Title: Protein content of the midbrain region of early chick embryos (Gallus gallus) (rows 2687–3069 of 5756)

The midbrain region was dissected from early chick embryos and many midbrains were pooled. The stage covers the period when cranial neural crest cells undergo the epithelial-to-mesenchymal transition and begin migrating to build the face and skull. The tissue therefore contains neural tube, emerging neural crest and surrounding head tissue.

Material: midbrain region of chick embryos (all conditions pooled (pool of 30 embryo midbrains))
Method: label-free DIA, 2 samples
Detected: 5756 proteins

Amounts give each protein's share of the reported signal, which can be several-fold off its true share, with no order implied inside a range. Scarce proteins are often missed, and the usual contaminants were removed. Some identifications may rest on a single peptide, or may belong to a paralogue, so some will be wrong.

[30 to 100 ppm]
HEAT repeat-containing protein 1 (A0A1D5P000); PIGY upstream reading frame (A0A1D5PHD6); Pseudouridine synthase (A0A1D5PRQ1); HAUS augmin like complex subunit 8 (A0A1L1RPD3); Uncharacterized protein (A0A3Q2TT45); Ig-like domain-containing protein (A0A3Q2TTU9); RRM domain-containing protein (A0A3Q2U1U6); CCHC-type domain-containing protein (A0A3Q2U3J7); Iron-sulfur cluster assembly 2 (A0A3Q3A8P1); Uncharacterized protein (A0A3Q3A8Z6); Uncharacterized protein (A0A3Q3AKJ5); Uncharacterized protein (A0A3Q3ALC8); Cytochrome c oxidase assembly factor 4 homolog (A0A3Q3ARI2); ANAPC4_WD40 domain-containing protein (AAMP); Uncharacterized protein (ABCF3); Uncharacterized protein (ABHD18); Uncharacterized protein (ACADS); Long-chain-fatty-acid--CoA ligase ACSBG2 (ACSBG2); Acireductone dioxygenase (ADI1); Uncharacterized protein (ADNP); Alkylglycerone-phosphate synthase (AGPS); Aha1_N domain-containing protein (AHSA2); C2 Aida-type domain-containing protein (AIDA); AH receptor-interacting protein (AIP); Uncharacterized protein (AKAP8L); Delta-1-pyrroline-5-carboxylate synthase (ALDH18A1); Aldehyde dehydrogenase (ALDH3A2).
Uncharacterized protein (ANAPC7); KH domain-containing protein (ANKRD17); Uncharacterized protein (ANKRD28); PH domain-containing protein (ANLN); Acidic leucine-rich nuclear phosphoprotein 32 family member E (ANP32E); AP-3 complex subunit beta (AP3B2); Clat_adaptor_s domain-containing protein (AP3S1); MICOS complex subunit MIC27 (APOOL); Uncharacterized protein (ARHGAP12); Uncharacterized protein (ARHGDIB); Uncharacterized protein (ARHGEF18); Uncharacterized protein (ARID3B); Armadillo repeat-containing protein 1 (ARMC1); Sugar phosphate phosphatase (ARMT1); Uncharacterized protein (ASMTL); Cyclic AMP-dependent transcription factor ATF-7 (ATF7); ATG16 domain-containing protein (ATG16L2); Ataxin-3 (ATXN3); Uncharacterized protein (AVEN); BAG family molecular chaperone regulator 1 (BAG1); Uncharacterized protein (BAZ1B); BCS1-like protein (BCS1L); Uncharacterized protein (BIN1); Biogenesis of lysosome-related organelles complex 1 subunit 5 (BLOC1S5); Uncharacterized protein (BMF); Uncharacterized protein (BOD1); Phosphoglycerate mutase (BPGM).
Bromodomain-containing protein 7 (BRD7); BUB1 N-terminal domain-containing protein (BUB1B); Uncharacterized protein (C13H5orf15); C2 domain-containing protein (C2CD5); Uncharacterized protein (C4BPA); Uncharacterized protein (C5H15orf57); Golgi membrane protein 2 (CASC4); Uncharacterized protein (CASK); Uncharacterized protein (CBFB); Uncharacterized protein (CCDC12); Coiled-coil domain-containing protein 43 (CCDC43); Uncharacterized protein (CCNK); Parafibromin (CDC73); zf-4CXXC_R1 domain-containing protein (CDCA7L); Cyclin-dependent kinase 9 (CDK9); Centrosomal protein of 41 kDa (CEP41); Uncharacterized protein (CERS2); Cilia- and flagella-associated protein 36 (CFAP36); CHCH domain-containing protein (CHCHD4); C2H2-type domain-containing protein (CIZ1); Uncharacterized protein (CLSTN1); Uncharacterized protein (CMSS1); Calponin (CNN2); CCR4-NOT transcription complex subunit 9 (CNOT9); Component of oligomeric Golgi complex 2 (COG2); Component of oligomeric Golgi complex 4 (COG4); Ceramide transfer protein (COL4A3BP).
Uncharacterized protein (CRELD2); Collapsin response mediator protein-1B (CRMP1B); Cartilage-associated protein (CRTAP); Cleavage stimulation factor 50 kDa subunit (CSTF1); CortBP2 domain-containing protein (CTTNBP2NL); Cytoplasmic tRNA 2-thiolation protein 2 (CTU2); Disabled-1 early isoform (Dab1); DDB1- and CUL4-associated factor 13 (DCAF13); Deoxycytidine kinase (DCK); DCN1-like protein 1 (DCUN1D1); DDHD domain-containing protein (DDHD1); RNA helicase (DDX41); RNA helicase (DDX47); Uncharacterized protein (DDX51); RNA helicase (DDX52); Uncharacterized protein (DENND5A); Diacylglycerol kinase (DGKZ); FAD-binding PCMH-type domain-containing protein (DHCR24); Uncharacterized protein (DHRS4); RNA helicase (DHX35); Activating signal cointegrator 1 complex subunit 3 (DHX37); Uncharacterized protein (DNAJC1); J domain-containing protein (DNAJC17); Uncharacterized protein (DOCK1); Uncharacterized protein (DOCK7); Deoxyhypusine hydroxylase (DOHH); Uncharacterized protein (DPH7).
Uncharacterized protein (DSG2); D-aminoacyl-tRNA deacylase (DTD1); Dynein light intermediate chain (DYNC1LI2); Chromosome alignment maintaining phosphoprotein 1 (E1BV10); BAF chromatin remodeling complex subunit BCL7A (E1BWB1); Uncharacterized protein (EHD4); Uncharacterized protein (EI24); Translation initiation factor eIF-2B subunit alpha (EIF2B1); Uncharacterized protein (EIF2D); Uncharacterized protein (EIF4ENIF1); Uncharacterized protein (ELL); Elongation of very long chain fatty acids protein 5 (ELOVL5); ENTH domain-containing protein (EPN2); Uncharacterized protein (ERCC6L); Uncharacterized protein (ERLEC1); Exocyst complex component (EXOC6B); Ribosomal RNA-processing protein 40 (EXOSC3); Amidase domain-containing protein (FAAHL); Uncharacterized protein (FAM134A); Uncharacterized protein (FAM162A); RAP domain-containing protein (FASTKD2); Ferrochelatase, mitochondrial (FECH); Leucine-rich repeat transmembrane protein FLRT3 (FLRT3); Uncharacterized protein (FNBP1); Uncharacterized protein (FNTA); UAP56-interacting factor (FYTTD1); Uncharacterized protein (GEMIN8).
Glutaminase (GLS2); Uncharacterized protein (GNE); Golgin subfamily A member 7 (GOLGA7); Uncharacterized protein (GOLGB1); Uncharacterized protein (GORASP1); Uncharacterized protein (GOSR2); PID domain-containing protein (GULP1); HBS1_N domain-containing protein (HBS1L); HBS1-like protein (HBS1L); Uncharacterized protein (HEATR5B); Uncharacterized protein (HEMK1); HECT domain-containing protein (HERC4); Beta-hexosaminidase (HEXB); Uncharacterized protein (HIP1); 3-hydroxy-3-methylglutaryl coenzyme A reductase (HMGCR); GTPase HRas (HRAS); Uncharacterized protein (HSD17B7); Heat shock factor protein 3 (HSF3); Isocitrate dehydrogenase (IDH3B); Immediate early response 3-interacting protein 1 (IER3IP1); Protein ILRUN (ILRUN); DUF3677 domain-containing protein (INTS1); Isochorismatase domain-containing protein (ISOC1); Uncharacterized protein (ISY1); E3 ubiquitin-protein ligase (ITCH); TFIIS N-terminal domain-containing protein (IWS1); Uncharacterized protein (JAM3).
Katanin p60 ATPase-containing subunit A1 (KATNA1); Lysine-specific demethylase 3A (KDM3A); Uncharacterized protein (KDSR); VIR_N domain-containing protein (KIAA1429); Uncharacterized protein (KIF1B); Kinesin motor domain-containing protein (KIF21B); Uncharacterized protein (KNSTRN); Importin subunit alpha (KPNA7); Cysteine-S-conjugate beta-lyase 2 (KYAT3); Robl_LC7 domain-containing protein (LAMTOR2); LEM domain-containing protein (LEMD3); L-type lectin-like domain-containing protein (LMAN2L); Uncharacterized protein (LNPEP); Proteasome subunit beta (LOC107049719); Uncharacterized protein (LOC107050371); Uncharacterized protein (LOC107057625); IF rod domain-containing protein (LOC112529929); Rhodanese domain-containing protein (LOC421792); Methyltransf_11 domain-containing protein (LOC431092); Leucine-rich repeat-containing protein 40 (LRRC40); B3_4 domain-containing protein (LRRC47); Lymphocyte antigen 6E (LY6E); Uncharacterized protein (LYSMD2); E3 ubiquitin-protein transferase MAEA (MAEA); Protein kinase domain-containing protein (MAP2K3); Stress-activated protein kinase JNK (MAPK9); Non-specific serine/threonine protein kinase (MAPKAPK2).
Cohesin loading complex subunit SCC4 homolog (MAU2); Male-enhanced antigen 1 (MEA1); Mediator of ErbB2-driven cell motility 1 (MEMO1); RNA N(6)-adenosine-methyltransferase METTL16 (METTL16); Uncharacterized protein (METTL18); Uncharacterized protein (METTL3); Uncharacterized protein (MFGE8); E3 ubiquitin-protein ligase Midline-1 (MID1); zinc_ribbon_16 domain-containing protein (MIOS); MMS19 nucleotide excision repair protein (MMS19); Uncharacterized protein (MOB1A); Adenylyltransferase and sulfurtransferase MOCS3 (MOCS3); U3 small nucleolar ribonucleoprotein protein MPP10 (MPHOSPH10); Uncharacterized protein (MPHOSPH6); Sulfurtransferase (MPST); Uncharacterized protein (MRPL3); 39S ribosomal protein L30, mitochondrial (MRPL30); Uncharacterized protein (MRPL38); Tim44 domain-containing protein (MRPL45); Ribosomal_S10 domain-containing protein (MRPL48); Uncharacterized protein (MRPS18C); Uncharacterized protein (MRPS2); Uncharacterized protein (MRPS21); RRF domain-containing protein (MRRFP1); NADH-ubiquinone oxidoreductase chain 4L (MT-ND4L); Uncharacterized protein (MTA3); 5-formyltetrahydrofolate cyclo-ligase (MTHFS).
MUM1 like 1 (MUM1L1); Unconventional myosin-Ic (MYO1C); Uncharacterized protein (MYO3AL); Unconventional myosin-Va (MYO5A); Uncharacterized protein (MZT2B); N-acetyltransferase domain-containing protein (NAA30); Uncharacterized protein (NBAS); Neurochondrin (NCDN); Uncharacterized protein (NDUFAF2); Protein kinase domain-containing protein (NEK1); Uncharacterized protein (NELFCD); Negative elongation factor E (NELFE); Neurofascin (NFASC); Peptide-N(4)-(N-acetyl-beta-glucosaminyl)asparagine amidase (NGLY1); Uncharacterized protein (NOTCH2); Uncharacterized protein (NPTN); Uncharacterized protein (NRDC); SAM_MT_RSMB_NOP domain-containing protein (NSUN4); Uncharacterized protein (NTMT1); CS domain-containing protein (NUDCD2); CS domain-containing protein (NUDCD3); Nudix hydrolase domain-containing protein (NUDT4); Nup188 domain-containing protein (NUP188); Uncharacterized protein (NUP88); Fe2OG dioxygenase domain-containing protein (OGFOD3); Oxysterol-binding protein (OSBP); Cystatin (P01038).
Tubulin beta-1 chain (P09203); P2X purinoceptor (P2RX4); Prolyl 3-hydroxylase 1 (P3H1); Proteasomal ATPase-associated factor 1 (PAAF1); Uncharacterized protein (PACS2); Polyadenylate-binding protein-interacting protein 2 (PAIP2); Terminal nucleotidyltransferase 4B (PAPD5); Rhomboid domain-containing protein (PARL); Homeobox domain-containing protein (PBX3); Uncharacterized protein (PBXIP1); Pericentriolar material 1 protein (PCM1); Uncharacterized protein (PDDC1); Protein-serine/threonine kinase (PDK3); PPM-type phosphatase domain-containing protein (PDP2); 3-phosphoinositide-dependent protein kinase 1 (PDPK1); Rhodanese domain-containing protein (PDPR); Peroxin-13 (PEX13); 6PF2K domain-containing protein (PFKFB4L); Uncharacterized protein (PIGT); Peptidyl-prolyl cis-trans isomerase (PIN1); Phosphatidylserine decarboxylase proenzyme, mitochondrial (PISD); Uncharacterized protein (PLA2G15); Phosphoinositide phospholipase C (PLCH1); Phosphomannomutase (PMM1); Uncharacterized protein (PNISR); Lactamase_B domain-containing protein (PNKD); Uncharacterized protein (POLR1E).
Serine/threonine-protein phosphatase (PPP1CC); Serine/threonine-protein phosphatase (PPP3CA); Protein kinase C (PRKCI); PrdX deacylase domain-containing protein 1 (PRORSD1P); Protein PRRC1 (PRRC1); BAT2_N domain-containing protein (PRRC2B); DHHA2 domain-containing protein (PRUNE1); Prosaposin (PSAP); Uncharacterized protein (PTPN9); PUM-HD domain-containing protein (PUM2); TRUD domain-containing protein (PUS7); Glutathione S-transferase (Q08392); Glutamyl-tRNA(Gln) amidotransferase subunit A, mitochondrial (QRSL1); Uncharacterized protein (RAB23); Rab3 GTPase-activating protein catalytic subunit (RAB3GAP1); Rap-GAP domain-containing protein (RALGAPB); Small monomeric GTPase (RAP2C); Arginyl-tRNA synthetase (RARS2); Histone-binding protein RBBP7 (RBBP7); Uncharacterized protein (RBL1); Uncharacterized protein (RBM15); Superoxide dismutase copper chaperone (RBP14L); Retinol-binding protein 4 (RBP4); Uncharacterized protein (RHEB); Mitochondrial Rho GTPase 1 (RHOT1); RING-type E3 ubiquitin transferase (RMND5A); RING-type domain-containing protein (RNF7).
Uncharacterized protein (ROR1); Brix domain-containing protein (RPF1); Ribosome production factor 2 homolog (RPF2); Uncharacterized protein (RPP30); CID domain-containing protein (RPRD2); RRP12-like protein (RRP12); Regulator of telomere elongation helicase 1 (RTEL1); Plus3 domain-containing protein (RTF1); SAC domain-containing protein (SACM1L); Uncharacterized protein (SALL1); Ribosome maturation protein SBDS (SBDS); Uncharacterized protein (SCAF4); EGF-like domain-containing protein (SCARF2); Uncharacterized protein (SEC23IP); Uncharacterized protein (SETD2); Actin-histidine N-methyltransferase (SETD3); Uncharacterized protein (SFSWAP); Uncharacterized protein (SH3BP4); Endophilin-B1 (SH3GLB1); NAD-dependent protein deacetylase (SIRT3); NAD-dependent protein deacylase sirtuin-5, mitochondrial (SIRT5); Uncharacterized protein (SKIV2L); Uncharacterized protein (SLC11A2); Uncharacterized protein (SLC25A21); Anion exchange protein (SLC4A7); Arf-GAP domain-containing protein (SMAP1); Uncharacterized protein (SMARCA2).
Non-specific serine/threonine protein kinase (SMG1); Vacuolar-sorting protein SNF8 (SNF8); RH2 domain-containing protein (SPAG9); Spastin (SPAST); Vesicle-fusing ATPase (SPATA5); Spindlin-Z (SPINZ/SPINW); Spectrin alpha chain, non-erythrocytic 1 (SPTAN1); MYT1 domain-containing protein (ST18); SCD domain-containing protein (STAG2); Signal transducer and activator of transcription (STAT5A); Serine/threonine-protein kinase 4 (STK4); t-SNARE coiled-coil homology domain-containing protein (STX16); t-SNARE coiled-coil homology domain-containing protein (STX8); Small ubiquitin-related modifier 1 (SUMO1); MARVEL domain-containing protein (SYPL1); Uncharacterized protein (TADA3); TBC1 domain family member 24 (TBC1D24); Transcription factor CP2 (TFCP2); Tuftelin-interacting protein 11 (TFIP11); Death domain-containing protein (THOC1); Uncharacterized protein (THOC3); Transmembrane 9 superfamily member (TM9SF2); Uncharacterized protein (TMEM115); Uncharacterized protein (TMEM199); Uncharacterized protein (TMEM65); Tumor necrosis factor alpha-induced protein 8 (TNFAIP8); RRM domain-containing protein (TRA2A).
tRNA (adenine(58)-N(1))-methyltransferase non-catalytic subunit TRM6 (TRMT6); TROVE domain-containing protein (TROVE2); Uncharacterized protein (TRRAP); Tetraspanin (TSPAN3); Uncharacterized protein (TSPO); Sulfurtransferase (TST); Tetratricopeptide repeat protein 38 (TTC38); Uncharacterized protein (UAP1L1); Uncharacterized protein (UGGT2); RING-type E3 ubiquitin transferase (UHRF1); Uracil phosphoribosyltransferase homolog (UPRT); Uncharacterized protein (UQCC1); Ubiquitin carboxyl-terminal hydrolase 16 (USP16); Uncharacterized protein (UTP6); Uncharacterized protein (VASH1); Vacuolar protein-sorting-associated protein 36 (VPS36); Wiskott-Aldrich syndrome protein family member (WASF2); 18S rRNA (guanine-N(7))-methyltransferase (WBSCR22); WD repeat-containing protein 18 (WDR18); Uncharacterized protein (WDR26); Uncharacterized protein (WDR37); Uncharacterized protein (WDR70); WH2 domain-containing protein (WIPF2); Uncharacterized protein (WIPI1); Female-lethal(2)D homolog (WTAP); WW domain-containing oxidoreductase (WWOX); X-ray repair cross-complementing protein 5 (XRCC6).
Uncharacterized protein (ZMYM4); RING-type E3 ubiquitin transferase (ZNF598); Zinc finger protein 706 (ZNF706); Zona pellucida protein (ZPAX); Uncharacterized protein (ZW10).